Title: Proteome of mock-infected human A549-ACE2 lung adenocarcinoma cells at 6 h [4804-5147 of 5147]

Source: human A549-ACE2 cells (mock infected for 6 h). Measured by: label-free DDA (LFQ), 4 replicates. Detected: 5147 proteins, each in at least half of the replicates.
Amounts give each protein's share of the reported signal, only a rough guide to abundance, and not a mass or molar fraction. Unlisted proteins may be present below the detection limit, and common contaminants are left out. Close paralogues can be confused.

ASDURF (ASNSD1 upstream open reading frame protein): 1.8 ppm, detected in 2 of 4; FEZ2 (Fasciculation and elongation protein zeta-2): 1.8 ppm; ARMC10 (Armadillo repeat-containing protein 10): 1.8 ppm, detected in 3 of 4; GPR180 (Integral membrane protein GPR180): 1.8 ppm, detected in 3 of 4; RTL8B (Retrotransposon Gag-like protein 8B): 1.8 ppm, detected in 2 of 4; ZNF624 (Zinc finger protein 624): 1.8 ppm, detected in 3 of 4; NEFL (Neurofilament light polypeptide): 1.8 ppm; URGCP (Up-regulator of cell proliferation): 1.8 ppm; C2orf76 (UPF0538 protein C2orf76): 1.8 ppm, detected in 3 of 4; GUF1 (Translation factor GUF1, mitochondrial): 1.8 ppm, detected in 3 of 4; RAB33B (Ras-related protein Rab-33B): 1.8 ppm, detected in 3 of 4; VPS13A (Intermembrane lipid transfer protein VPS13A): 1.8 ppm, detected in 3 of 4; GOLGA7 (Golgin subfamily A member 7): 1.8 ppm, detected in 2 of 4; POGK (Pogo transposable element with KRAB domain): 1.8 ppm, detected in 2 of 4; TOP3B (DNA topoisomerase 3-beta-1): 1.8 ppm, detected in 3 of 4; PLCH1 (1-phosphatidylinositol 4,5-bisphosphate phosphodiesterase eta-1): 1.8 ppm; POMK (Protein O-mannose kinase): 1.8 ppm, detected in 3 of 4; WRAP73 (WD repeat-containing protein WRAP73): 1.8 ppm, detected in 3 of 4; STX3 (Syntaxin-3): 1.7 ppm, detected in 2 of 4; AGTPBP1 (Cytosolic carboxypeptidase 1): 1.7 ppm; EMC9 (ER membrane protein complex subunit 9): 1.7 ppm, detected in 3 of 4; HABP4 (Intracellular hyaluronan-binding protein 4): 1.7 ppm, detected in 3 of 4; TMBIM6 (Bax inhibitor 1): 1.7 ppm, detected in 2 of 4.
MORC3 (MORC family CW-type zinc finger protein 3): 1.7 ppm, detected in 2 of 4; UGT8 (2-hydroxyacylsphingosine 1-beta-galactosyltransferase): 1.7 ppm; ARMC9 (LisH domain-containing protein ARMC9): 1.7 ppm, detected in 2 of 4; SDSL (Serine dehydratase-like): 1.7 ppm, detected in 2 of 4; RASA1 (Ras GTPase-activating protein 1): 1.7 ppm, detected in 3 of 4; LRATD2 (Protein LRATD2): 1.7 ppm, detected in 2 of 4; CDCA7L (Cell division cycle-associated 7-like protein): 1.7 ppm, detected in 3 of 4; LATS1 (Serine/threonine-protein kinase LATS1): 1.7 ppm, detected in 2 of 4; TUSC2 (Tumor suppressor candidate 2): 1.7 ppm, detected in 3 of 4; WLS (Protein wntless homolog): 1.7 ppm, detected in 3 of 4; CASTOR2 (Cytosolic arginine sensor for mTORC1 subunit 2): 1.7 ppm, detected in 3 of 4; MEN1 (Menin): 1.7 ppm, detected in 2 of 4; CWF19L2 (CWF19-like protein 2): 1.7 ppm, detected in 2 of 4; MUC16 (Mucin-16): 1.7 ppm, detected in 3 of 4; OARD1 (ADP-ribose glycohydrolase OARD1): 1.7 ppm, detected in 2 of 4; ATG5 (Autophagy protein 5): 1.7 ppm, detected in 2 of 4; VPS13D (Intermembrane lipid transfer protein VPS13D): 1.7 ppm, detected in 2 of 4; TXNL4B (Thioredoxin-like protein 4B): 1.7 ppm, detected in 3 of 4; FASTKD1 (FAST kinase domain-containing protein 1, mitochondrial): 1.7 ppm, detected in 2 of 4; TLK2 (Serine/threonine-protein kinase tousled-like 2): 1.7 ppm, detected in 2 of 4; EDEM3 (ER degradation-enhancing alpha-mannosidase-like protein 3): 1.7 ppm, detected in 3 of 4; SHC1 (SHC-transforming protein 1): 1.7 ppm; TMEM230 (Transmembrane protein 230): 1.6 ppm, detected in 2 of 4.
MED30 (Mediator of RNA polymerase II transcription subunit 30): 1.6 ppm, detected in 3 of 4; PAPOLG (Poly(A) polymerase gamma): 1.6 ppm, detected in 3 of 4; DYNC2LI1 (Cytoplasmic dynein 2 light intermediate chain 1): 1.6 ppm, detected in 3 of 4; VRK3 (Serine/threonine-protein kinase VRK3): 1.6 ppm; LGALS3BP (Galectin-3-binding protein): 1.6 ppm, detected in 3 of 4; NAGLU (Alpha-N-acetylglucosaminidase): 1.6 ppm, detected in 3 of 4; TUSC1 (Tumor suppressor candidate gene 1 protein): 1.6 ppm, detected in 3 of 4; PTPN2 (Tyrosine-protein phosphatase non-receptor type 2): 1.6 ppm, detected in 2 of 4; OBI1 (ORC ubiquitin ligase 1): 1.6 ppm, detected in 2 of 4; TLCD1 (TLC domain-containing protein 1): 1.6 ppm; SLC9A6 (Sodium/hydrogen exchanger 6): 1.6 ppm; EP300 (Histone acetyltransferase p300): 1.6 ppm, detected in 3 of 4; IFT172 (Intraflagellar transport protein 172 homolog): 1.6 ppm, detected in 2 of 4; TPBG (Trophoblast glycoprotein): 1.6 ppm, detected in 3 of 4; BRD7 (Bromodomain-containing protein 7): 1.6 ppm, detected in 2 of 4; STAG1 (Cohesin subunit SA-1): 1.6 ppm, detected in 2 of 4; ARID3B (AT-rich interactive domain-containing protein 3B): 1.6 ppm, detected in 2 of 4; TMEM160 (Transmembrane protein 160): 1.6 ppm, detected in 3 of 4; FCHO2 (F-BAR domain only protein 2): 1.6 ppm, detected in 2 of 4; RRM2B (Ribonucleoside-diphosphate reductase subunit M2 B): 1.6 ppm, detected in 2 of 4; MPP2 (MAGUK p55 subfamily member 2): 1.6 ppm, detected in 2 of 4; PALS1 (Protein PALS1): 1.5 ppm, detected in 2 of 4; BEND3 (BEN domain-containing protein 3): 1.5 ppm, detected in 3 of 4.
AFF4 (AF4/FMR2 family member 4): 1.5 ppm; PTPN12 (Tyrosine-protein phosphatase non-receptor type 12): 1.5 ppm, detected in 2 of 4; VARS2 (Valine--tRNA ligase, mitochondrial): 1.5 ppm, detected in 3 of 4; BRWD1 (Bromodomain and WD repeat-containing protein 1): 1.5 ppm, detected in 3 of 4; FHIP2A (FHF complex subunit HOOK interacting protein 2A): 1.5 ppm, detected in 2 of 4; MAP3K2 (Mitogen-activated protein kinase kinase kinase 2): 1.5 ppm; GOLM2 (Protein GOLM2): 1.5 ppm, detected in 2 of 4; SNUPN (Snurportin-1): 1.5 ppm, detected in 3 of 4; PTS (6-pyruvoyl tetrahydrobiopterin synthase): 1.5 ppm, detected in 3 of 4; SKA3 (Spindle and kinetochore-associated protein 3): 1.5 ppm, detected in 3 of 4; MELK (Maternal embryonic leucine zipper kinase): 1.5 ppm, detected in 2 of 4; BCAS3 (BCAS3 microtubule associated cell migration factor): 1.5 ppm, detected in 2 of 4; NFX1 (Transcriptional repressor NF-X1): 1.5 ppm, detected in 2 of 4; RBPMS/RBPMS2 (RNA-binding protein with multiple splicing): 1.5 ppm, detected in 3 of 4; ORMDL1 (ORM1-like protein 1): 1.5 ppm, detected in 2 of 4; TMEM259 (Membralin): 1.5 ppm, detected in 3 of 4; PKMYT1 (Membrane-associated tyrosine- and threonine-specific cdc2-inhibitory kinase): 1.5 ppm, detected in 2 of 4; ATG12 (Ubiquitin-like protein ATG12): 1.5 ppm; AMD1 (S-adenosylmethionine decarboxylase proenzyme): 1.5 ppm, detected in 3 of 4; SGPP1 (Sphingosine-1-phosphate phosphatase 1): 1.5 ppm, detected in 3 of 4; KDM4A (Lysine-specific demethylase 4A): 1.5 ppm, detected in 2 of 4; LARP1B (La-related protein 1B): 1.5 ppm, detected in 3 of 4; TMEM208 (Transmembrane protein 208): 1.5 ppm, detected in 2 of 4.
ANKRD18A/ANKRD18B (Ankyrin repeat domain-containing protein 18A): 1.5 ppm, detected in 2 of 4; GTF2H1 (General transcription factor IIH subunit 1): 1.4 ppm, detected in 2 of 4; DHTKD1 (2-oxoadipate dehydrogenase complex component E1): 1.4 ppm, detected in 2 of 4; USP3 (Ubiquitin carboxyl-terminal hydrolase 3): 1.4 ppm, detected in 3 of 4; MCL1 (Induced myeloid leukemia cell differentiation protein Mcl-1): 1.4 ppm, detected in 3 of 4; BAK1 (Bcl-2 homologous antagonist/killer): 1.4 ppm, detected in 2 of 4; TRIM32 (E3 ubiquitin-protein ligase TRIM32): 1.4 ppm, detected in 3 of 4; NDE1 (Nuclear distribution protein nudE homolog 1): 1.4 ppm, detected in 2 of 4; UBR2 (E3 ubiquitin-protein ligase UBR2): 1.4 ppm, detected in 2 of 4; RNF14 (E3 ubiquitin-protein ligase RNF14): 1.4 ppm, detected in 2 of 4; ARL6 (ADP-ribosylation factor-like protein 6): 1.4 ppm; TRAF3IP1 (TRAF3-interacting protein 1): 1.4 ppm, detected in 3 of 4; TNIP1 (TNFAIP3-interacting protein 1): 1.4 ppm, detected in 2 of 4; PPP2R5A (Serine/threonine-protein phosphatase 2A 56 kDa regulatory subunit alpha isoform): 1.4 ppm, detected in 2 of 4; RALBP1 (RalA-binding protein 1): 1.4 ppm, detected in 2 of 4; R3HCC1 (R3H and coiled-coil domain-containing protein 1): 1.4 ppm, detected in 3 of 4; INPPL1 (Phosphatidylinositol 3,4,5-trisphosphate 5-phosphatase 2): 1.4 ppm, detected in 2 of 4; CRTC2 (CREB-regulated transcription coactivator 2): 1.4 ppm, detected in 2 of 4; BBX (HMG box transcription factor BBX): 1.4 ppm, detected in 2 of 4; KYAT1 (Kynurenine--oxoglutarate transaminase 1): 1.4 ppm, detected in 2 of 4; BARGIN (Bargin): 1.4 ppm, detected in 3 of 4; MED11 (Mediator of RNA polymerase II transcription subunit 11): 1.4 ppm, detected in 2 of 4; COG8 (Conserved oligomeric Golgi complex subunit 8): 1.4 ppm, detected in 2 of 4.
GPS2 (G protein pathway suppressor 2): 1.4 ppm, detected in 2 of 4; TSC22D1 (TSC22 domain family protein 1): 1.4 ppm, detected in 2 of 4; FIGNL1 (Fidgetin-like protein 1): 1.4 ppm, detected in 2 of 4; MMADHC (Cobalamin trafficking protein CblD): 1.4 ppm, detected in 2 of 4; ZBTB11 (Zinc finger and BTB domain-containing protein 11): 1.4 ppm, detected in 2 of 4; DLG3 (Disks large homolog 3): 1.4 ppm, detected in 2 of 4; TLE5 (TLE family member 5): 1.4 ppm, detected in 3 of 4; GPX1 (Glutathione peroxidase 1): 1.3 ppm, detected in 2 of 4; GPC4 (Glypican-4): 1.3 ppm, detected in 2 of 4; SMPDL3B (Acid sphingomyelinase-like phosphodiesterase 3b): 1.3 ppm, detected in 2 of 4; ZFP36L2 (mRNA decay activator protein ZFP36L2): 1.3 ppm, detected in 3 of 4; GPC1 (Glypican-1): 1.3 ppm, detected in 2 of 4; PIBF1 (Progesterone-induced-blocking factor 1): 1.3 ppm, detected in 2 of 4; MAD2L2 (Mitotic spindle assembly checkpoint protein MAD2B): 1.3 ppm, detected in 2 of 4; MBLAC2 (Acyl-coenzyme A thioesterase MBLAC2): 1.3 ppm, detected in 2 of 4; TRAPPC12 (Trafficking protein particle complex subunit 12): 1.3 ppm, detected in 2 of 4; SGF29 (SAGA-associated factor 29): 1.3 ppm, detected in 2 of 4; RPP25 (Ribonuclease P protein subunit p25): 1.3 ppm, detected in 2 of 4; GGT1/GGT2P/GGT3P (Glutathione hydrolase 1 proenzyme): 1.3 ppm, detected in 2 of 4; LCOR (Ligand-dependent corepressor): 1.3 ppm, detected in 2 of 4; DSCC1 (Sister chromatid cohesion protein DCC1): 1.3 ppm, detected in 2 of 4; MICAL3 ([F-actin]-monooxygenase MICAL3): 1.3 ppm, detected in 2 of 4; MIEF1 (Mitochondrial dynamics protein MIEF1): 1.3 ppm, detected in 2 of 4.
TADA1 (Transcriptional adapter 1): 1.3 ppm, detected in 2 of 4; ITGA5 (Integrin alpha-5): 1.3 ppm, detected in 2 of 4; BLOC1S4 (Biogenesis of lysosome-related organelles complex 1 subunit 4): 1.3 ppm, detected in 2 of 4; RETREG3 (Reticulophagy regulator 3): 1.3 ppm, detected in 2 of 4; CHM (Rab proteins geranylgeranyltransferase component A 1): 1.3 ppm, detected in 2 of 4; TADA3 (Transcriptional adapter 3): 1.3 ppm, detected in 2 of 4; LENG1 (Leukocyte receptor cluster member 1): 1.3 ppm, detected in 2 of 4; PTPN13 (Tyrosine-protein phosphatase non-receptor type 13): 1.3 ppm, detected in 2 of 4; MAN1A2 (Mannosyl-oligosaccharide 1,2-alpha-mannosidase IB): 1.3 ppm, detected in 2 of 4; RETREG2 (Reticulophagy regulator 2): 1.3 ppm, detected in 2 of 4; NOTCH2 (Neurogenic locus notch homolog protein 2): 1.2 ppm, detected in 2 of 4; STK38L (Serine/threonine-protein kinase 38-like): 1.2 ppm, detected in 2 of 4; GRK6 (G protein-coupled receptor kinase 6): 1.2 ppm, detected in 2 of 4; RBM15B (Putative RNA-binding protein 15B): 1.2 ppm, detected in 2 of 4; METTL17 (Ribosome assembly protein METTL17, mitochondrial): 1.2 ppm, detected in 2 of 4; SPAST (Spastin): 1.2 ppm, detected in 2 of 4; GXYLT1 (Glucoside xylosyltransferase 1): 1.2 ppm, detected in 2 of 4; RPP21 (Ribonuclease P protein subunit p21): 1.2 ppm, detected in 2 of 4; SELENOK (Selenoprotein K): 1.2 ppm, detected in 2 of 4; PROCR (Endothelial protein C receptor): 1.2 ppm, detected in 2 of 4; PTGR3 (Prostaglandin reductase 3): 1.2 ppm, detected in 2 of 4; TANC1 (Protein TANC1): 1.2 ppm, detected in 2 of 4; TATDN3 (Deoxyribonuclease TATDN3): 1.2 ppm, detected in 2 of 4.
CCDC138 (Coiled-coil domain-containing protein 138): 1.2 ppm, detected in 3 of 4; ERF (ETS domain-containing transcription factor ERF): 1.2 ppm, detected in 3 of 4; ACP6 (Lysophosphatidic acid phosphatase type 6): 1.2 ppm, detected in 2 of 4; ACADS (Short-chain specific acyl-CoA dehydrogenase, mitochondrial): 1.2 ppm, detected in 2 of 4; FDX2 (Ferredoxin-2, mitochondrial): 1.2 ppm, detected in 2 of 4; MED28 (Mediator of RNA polymerase II transcription subunit 28): 1.2 ppm, detected in 2 of 4; STXBP4 (Syntaxin-binding protein 4): 1.2 ppm, detected in 2 of 4; NGRN (Neugrin): 1.2 ppm, detected in 2 of 4; TMEM87A (Transmembrane protein 87A): 1.2 ppm, detected in 2 of 4; NFRKB (Nuclear factor related to kappa-B-binding protein): 1.2 ppm, detected in 3 of 4; LDB1 (LIM domain-binding protein 1): 1.2 ppm, detected in 3 of 4; NDUFA1 (NADH dehydrogenase [ubiquinone] 1 alpha subcomplex subunit 1): 1.2 ppm, detected in 2 of 4; TIMM10B (Mitochondrial import inner membrane translocase subunit Tim10 B): 1.1 ppm, detected in 2 of 4; HYCC1/HYCC2 (Hyccin): 1.1 ppm, detected in 3 of 4; POMGNT2 (Protein O-linked-mannose beta-1,4-N-acetylglucosaminyltransferase 2): 1.1 ppm, detected in 3 of 4; CLSPN (Claspin): 1.1 ppm, detected in 2 of 4; SEPTIN3 (Neuronal-specific septin-3): 1.1 ppm; TM2D3 (TM2 domain-containing protein 3): 1.1 ppm, detected in 2 of 4; CLCN7 (H(+)/Cl(-) exchange transporter 7): 1.1 ppm, detected in 2 of 4; SNX11 (Sorting nexin-11): 1.1 ppm, detected in 2 of 4; NUBPL (Iron-sulfur cluster transfer protein NUBPL): 1.1 ppm, detected in 2 of 4; CAMLG (Guided entry of tail-anchored proteins factor CAMLG): 1.1 ppm, detected in 2 of 4; PPOX (Protoporphyrinogen oxidase): 1.1 ppm, detected in 2 of 4.
DTNA (Dystrobrevin alpha): 1.1 ppm, detected in 2 of 4; HOXD13 (Homeobox protein Hox-D13): 1.1 ppm, detected in 2 of 4; RNF138 (E3 ubiquitin-protein ligase RNF138): 1.1 ppm, detected in 2 of 4; TIMM17A (Mitochondrial import inner membrane translocase subunit Tim17-A): 1.1 ppm, detected in 2 of 4; PPP2R2D (Serine/threonine-protein phosphatase 2A 55 kDa regulatory subunit B delta isoform): 1.1 ppm, detected in 2 of 4; CLU (Clusterin): 1.1 ppm, detected in 2 of 4; PCYOX1L (Prenylcysteine oxidase 1-like): 1.1 ppm, detected in 3 of 4; RICTOR (Rapamycin-insensitive companion of mTOR): 1.1 ppm, detected in 2 of 4; GEMIN8 (Gem-associated protein 8): 1.1 ppm, detected in 2 of 4; RBMS2 (RNA-binding motif, single-stranded-interacting protein 2): 1.1 ppm, detected in 2 of 4; GLIPR2 (Golgi-associated plant pathogenesis-related protein 1): 1.1 ppm, detected in 2 of 4; VPS35L (VPS35 endosomal protein-sorting factor-like): 1.1 ppm, detected in 2 of 4; PAG1 (Phosphoprotein associated with glycosphingolipid-enriched microdomains 1): 1.1 ppm, detected in 2 of 4; QSOX1 (Sulfhydryl oxidase 1): 1.1 ppm, detected in 2 of 4; TDP1 (Tyrosyl-DNA phosphodiesterase 1): 1.1 ppm, detected in 2 of 4; CTU1 (Cytoplasmic tRNA 2-thiolation protein 1): 1.1 ppm, detected in 2 of 4; MNX1 (Motor neuron and pancreas homeobox protein 1): 1 ppm, detected in 2 of 4; RRN3/RRN3P2 (RNA polymerase I-specific transcription initiation factor RRN3): 1 ppm, detected in 2 of 4; TDRD3 (Tudor domain-containing protein 3): 1 ppm, detected in 2 of 4; MGA (MAX gene-associated protein): 1 ppm, detected in 2 of 4; PARS2 (Probable proline--tRNA ligase, mitochondrial): 1 ppm, detected in 2 of 4; RPS6KB2 (Ribosomal protein S6 kinase beta-2): 1 ppm, detected in 2 of 4; TEFM (Transcription elongation factor, mitochondrial): 1 ppm, detected in 2 of 4.
SNX7 (Sorting nexin-7): 1 ppm, detected in 2 of 4; GTPBP8 (GTP-binding protein 8): 1 ppm, detected in 2 of 4; ANAPC4 (Anaphase-promoting complex subunit 4): 1 ppm, detected in 2 of 4; ZNF592 (Zinc finger protein 592): 1 ppm, detected in 2 of 4; FKBP7 (Peptidyl-prolyl cis-trans isomerase FKBP7): 1 ppm, detected in 2 of 4; PLGRKT (Plasminogen receptor (KT)): 1 ppm, detected in 2 of 4; CENPX (Centromere protein X): 1 ppm, detected in 2 of 4; TRIM47 (E3 ubiquitin-protein ligase TRIM47): 1 ppm, detected in 2 of 4; CLN3 (Battenin): 1 ppm, detected in 2 of 4; QSER1 (Glutamine and serine-rich protein 1): 0.99 ppm, detected in 2 of 4; CHPT1 (Cholinephosphotransferase 1): 0.99 ppm, detected in 2 of 4; FAM120B (Constitutive coactivator of peroxisome proliferator-activated receptor gamma): 0.99 ppm, detected in 2 of 4; OXR1 (Oxidation resistance protein 1): 0.99 ppm, detected in 2 of 4; GMEB2 (Glucocorticoid modulatory element-binding protein 2): 0.98 ppm, detected in 2 of 4; TASOR2 (Protein TASOR 2): 0.98 ppm, detected in 2 of 4; PPP2CB (Serine/threonine-protein phosphatase 2A catalytic subunit beta isoform): 0.97 ppm, detected in 2 of 4; RBM38/RBM24 (RNA-binding protein 38): 0.97 ppm, detected in 2 of 4; MAP4K5 (Mitogen-activated protein kinase kinase kinase kinase 5): 0.97 ppm, detected in 2 of 4; PDP1 ([Pyruvate dehydrogenase [acetyl-transferring]]-phosphatase 1, mitochondrial): 0.96 ppm, detected in 2 of 4; EFHD1 (EF-hand domain-containing protein D1): 0.95 ppm, detected in 2 of 4; FBXO11 (F-box only protein 11): 0.95 ppm, detected in 2 of 4; DUSP11 (RNA/RNP complex-1-interacting phosphatase): 0.95 ppm, detected in 2 of 4; HIRA (Protein HIRA): 0.94 ppm, detected in 2 of 4.
EFNB1 (Ephrin-B1): 0.94 ppm, detected in 2 of 4; COMMD5 (COMM domain-containing protein 5): 0.94 ppm, detected in 2 of 4; ITM2B (Integral membrane protein 2B): 0.93 ppm, detected in 2 of 4; ZNF687 (Zinc finger protein 687): 0.93 ppm, detected in 2 of 4; MCRIP2 (MAPK regulated corepressor interacting protein 2): 0.93 ppm, detected in 2 of 4; SLC30A7 (Zinc transporter 7): 0.93 ppm, detected in 2 of 4; ACAD8 (Isobutyryl-CoA dehydrogenase, mitochondrial): 0.93 ppm, detected in 2 of 4; RBPJ (Recombining binding protein suppressor of hairless): 0.92 ppm, detected in 2 of 4; GTSE1 (G2 and S phase-expressed protein 1): 0.92 ppm, detected in 2 of 4; NAT14 (Probable N-acetyltransferase 14): 0.91 ppm, detected in 2 of 4; EPB41L5 (Band 4.1-like protein 5): 0.91 ppm, detected in 2 of 4; ITGB5 (Integrin beta-5): 0.91 ppm, detected in 2 of 4; EPN2 (Epsin-2): 0.91 ppm, detected in 2 of 4; NMNAT1 (Nicotinamide/nicotinic acid mononucleotide adenylyltransferase 1): 0.91 ppm, detected in 2 of 4; RAB31 (Ras-related protein Rab-31): 0.91 ppm, detected in 2 of 4; WWTR1 (WW domain-containing transcription regulator protein 1): 0.9 ppm, detected in 2 of 4; ALG11 (GDP-Man:Man(3)GlcNAc(2)-PP-Dol alpha-1,2-mannosyltransferase): 0.9 ppm, detected in 2 of 4; SLC25A15 (Mitochondrial ornithine transporter 1): 0.9 ppm, detected in 2 of 4; OSTM1 (Osteopetrosis-associated transmembrane protein 1): 0.89 ppm, detected in 2 of 4; SLC30A6 (Zinc transporter 6): 0.89 ppm, detected in 2 of 4; BTBD2 (BTB/POZ domain-containing protein 2): 0.88 ppm, detected in 2 of 4; KIF7 (Kinesin-like protein KIF7): 0.88 ppm, detected in 2 of 4; HDAC6 (Protein deacetylase HDAC6): 0.88 ppm, detected in 2 of 4.
BNIP3 (BCL2/adenovirus E1B 19 kDa protein-interacting protein 3): 0.87 ppm, detected in 2 of 4; FAM76B (Protein FAM76B): 0.87 ppm, detected in 2 of 4; ZC3H8 (Zinc finger CCCH domain-containing protein 8): 0.87 ppm, detected in 2 of 4; NMRAL1 (NmrA-like family domain-containing protein 1): 0.85 ppm, detected in 2 of 4; RAB27A (Ras-related protein Rab-27A): 0.84 ppm, detected in 2 of 4; TMEM106B (Transmembrane protein 106B): 0.84 ppm, detected in 2 of 4; CDK5RAP2 (CDK5 regulatory subunit-associated protein 2): 0.83 ppm, detected in 2 of 4; KAT2A (Histone acetyltransferase KAT2A): 0.83 ppm, detected in 2 of 4; HEATR6 (HEAT repeat-containing protein 6): 0.83 ppm, detected in 2 of 4; RIOK3 (Serine/threonine-protein kinase RIO3): 0.82 ppm, detected in 2 of 4; CWC25 (Pre-mRNA-splicing factor CWC25 homolog): 0.82 ppm, detected in 2 of 4; LYSMD1 (LysM and putative peptidoglycan-binding domain-containing protein 1): 0.8 ppm, detected in 2 of 4; AURKA (Aurora kinase A): 0.8 ppm, detected in 2 of 4; CERS6 (Ceramide synthase 6): 0.8 ppm, detected in 2 of 4; PRKAR1B (cAMP-dependent protein kinase type I-beta regulatory subunit): 0.79 ppm, detected in 2 of 4; GTF2H5 (General transcription factor IIH subunit 5): 0.79 ppm, detected in 2 of 4; SGSH (N-sulphoglucosamine sulphohydrolase): 0.79 ppm, detected in 2 of 4; DTNBP1 (Dysbindin): 0.78 ppm, detected in 2 of 4; CACUL1 (CDK2-associated and cullin domain-containing protein 1): 0.78 ppm, detected in 2 of 4; ADAM17 (Disintegrin and metalloproteinase domain-containing protein 17): 0.78 ppm, detected in 2 of 4; IFT81 (Intraflagellar transport protein 81 homolog): 0.78 ppm, detected in 2 of 4; VWA8 (von Willebrand factor A domain-containing protein 8): 0.78 ppm, detected in 2 of 4; E2F4 (Transcription factor E2F4): 0.76 ppm, detected in 2 of 4.
PRTFDC1 (Phosphoribosyltransferase domain-containing protein 1): 0.76 ppm, detected in 2 of 4; B3GALT6 (Beta-1,3-galactosyltransferase 6): 0.76 ppm, detected in 2 of 4; ZNF277 (Zinc finger protein 277): 0.75 ppm, detected in 2 of 4; ALDH3B1 (Aldehyde dehydrogenase family 3 member B1): 0.75 ppm, detected in 2 of 4; CYB5R4 (Cytochrome b5 reductase 4): 0.74 ppm, detected in 2 of 4; DNMT3B (DNA (cytosine-5)-methyltransferase 3B): 0.74 ppm, detected in 2 of 4; MYSM1 (Deubiquitinase MYSM1): 0.73 ppm, detected in 2 of 4; CEP78 (Centrosomal protein of 78 kDa): 0.73 ppm, detected in 2 of 4; ENPP1 (Ectonucleotide pyrophosphatase/phosphodiesterase family member 1): 0.73 ppm, detected in 2 of 4; NFIC (Nuclear factor 1 C-type): 0.73 ppm, detected in 2 of 4; HEMK2 (Methyltransferase HEMK2): 0.7 ppm, detected in 2 of 4; PLEKHA1 (Pleckstrin homology domain-containing family A member 1): 0.69 ppm, detected in 2 of 4; RAPGEF6 (Rap guanine nucleotide exchange factor 6): 0.69 ppm, detected in 2 of 4; UBR1 (E3 ubiquitin-protein ligase UBR1): 0.69 ppm, detected in 2 of 4; MCCC1 (Methylcrotonoyl-CoA carboxylase subunit alpha, mitochondrial): 0.68 ppm, detected in 2 of 4; AFTPH (Aftiphilin): 0.68 ppm, detected in 2 of 4; DTWD2 (tRNA-uridine aminocarboxypropyltransferase 2): 0.68 ppm, detected in 2 of 4; SCNM1 (Sodium channel modifier 1): 0.68 ppm, detected in 2 of 4; PCDH9 (Protocadherin-9): 0.67 ppm, detected in 2 of 4; PSMC3IP (Homologous-pairing protein 2 homolog): 0.66 ppm, detected in 2 of 4; CCNL1 (Cyclin-L1): 0.66 ppm, detected in 2 of 4; ALKBH1 (Nucleic acid dioxygenase ALKBH1): 0.66 ppm, detected in 2 of 4; WFS1 (Wolframin): 0.65 ppm, detected in 2 of 4.
CIAO3 (Cytosolic iron-sulfur assembly component 3): 0.65 ppm, detected in 2 of 4; RP9 (Retinitis pigmentosa 9 protein): 0.65 ppm, detected in 2 of 4; HNRNPCL4/HNRNPCL1/HNRNPCL3 (Heterogeneous nuclear ribonucleoprotein C-like 4): 0.65 ppm, detected in 2 of 4; TCF12 (Transcription factor 12): 0.65 ppm, detected in 2 of 4; ARHGAP18 (Rho GTPase-activating protein 18): 0.64 ppm, detected in 2 of 4; SAMD11 (Sterile alpha motif domain-containing protein 11): 0.63 ppm, detected in 2 of 4; TCEAL8 (Transcription elongation factor A protein-like 8): 0.6 ppm, detected in 2 of 4; IFT57 (Intraflagellar transport protein 57 homolog): 0.6 ppm, detected in 2 of 4; EXT2 (Exostosin-2): 0.59 ppm, detected in 2 of 4; DMAC2L (ATP synthase subunit s, mitochondrial): 0.59 ppm, detected in 2 of 4; PIGG (GPI ethanolamine phosphate transferase 2, catalytic subunit): 0.58 ppm, detected in 2 of 4; CNNM4 (Metal transporter CNNM4): 0.57 ppm, detected in 2 of 4; PDK1 ([Pyruvate dehydrogenase (acetyl-transferring)] kinase isozyme 1, mitochondrial): 0.57 ppm, detected in 2 of 4; SCFD2 (Sec1 family domain-containing protein 2): 0.56 ppm, detected in 2 of 4; REEP3 (Receptor expression-enhancing protein 3): 0.56 ppm, detected in 2 of 4; IQSEC1 (IQ motif and SEC7 domain-containing protein 1): 0.56 ppm, detected in 2 of 4; XRCC3 (DNA repair protein XRCC3): 0.56 ppm, detected in 2 of 4; SUV39H2 (Histone-lysine N-methyltransferase SUV39H2): 0.55 ppm, detected in 2 of 4; PSRC1 (Proline/serine-rich coiled-coil protein 1): 0.55 ppm, detected in 2 of 4; DNAJB14 (DnaJ homolog subfamily B member 14): 0.54 ppm, detected in 2 of 4; DUSP23 (Dual specificity protein phosphatase 23): 0.54 ppm, detected in 2 of 4; B4GALT4 (Beta-1,4-galactosyltransferase 4): 0.54 ppm, detected in 2 of 4; ARHGEF10 (Rho guanine nucleotide exchange factor 10): 0.54 ppm, detected in 2 of 4.
SACS (Sacsin): 0.54 ppm, detected in 2 of 4; ULK3 (Serine/threonine-protein kinase ULK3): 0.52 ppm, detected in 2 of 4; MEIS1 (Homeobox protein Meis1): 0.52 ppm, detected in 2 of 4; GSDME (Gasdermin-E): 0.52 ppm, detected in 2 of 4; FYTTD1 (UAP56-interacting factor): 0.51 ppm, detected in 2 of 4; PTPN9 (Tyrosine-protein phosphatase non-receptor type 9): 0.51 ppm, detected in 2 of 4; BRD9 (Bromodomain-containing protein 9): 0.5 ppm, detected in 2 of 4; SERPINE1 (Plasminogen activator inhibitor 1): 0.5 ppm, detected in 2 of 4; NCK2 (Cytoplasmic protein NCK2): 0.5 ppm, detected in 2 of 4; PKP3 (Plakophilin-3): 0.49 ppm, detected in 2 of 4; RPS6KA4 (Ribosomal protein S6 kinase alpha-4): 0.47 ppm, detected in 2 of 4; OCIAD2 (OCIA domain-containing protein 2): 0.46 ppm, detected in 2 of 4; ICE2 (Little elongation complex subunit 2): 0.45 ppm, detected in 2 of 4; ADGRL2 (Adhesion G protein-coupled receptor L2): 0.45 ppm, detected in 2 of 4; ANKRD13A (Ankyrin repeat domain-containing protein 13A): 0.44 ppm, detected in 2 of 4; PIP4K2B (Phosphatidylinositol 5-phosphate 4-kinase type-2 beta): 0.43 ppm, detected in 2 of 4; TMEM126B (Complex I assembly factor TMEM126B, mitochondrial): 0.39 ppm, detected in 2 of 4; PTPRS (Receptor-type tyrosine-protein phosphatase S): 0.39 ppm, detected in 2 of 4; TMEM128 (Transmembrane protein 128): 0.38 ppm, detected in 2 of 4; PTPMT1 (Phosphatidylglycerophosphatase and protein-tyrosine phosphatase 1): 0.37 ppm, detected in 2 of 4; BIRC2/BIRC3 (Baculoviral IAP repeat-containing protein 2): 0.25 ppm, detected in 2 of 4; TRMT44 (Probable tRNA (uracil-O(2)-)-methyltransferase): 0.24 ppm, detected in 2 of 4.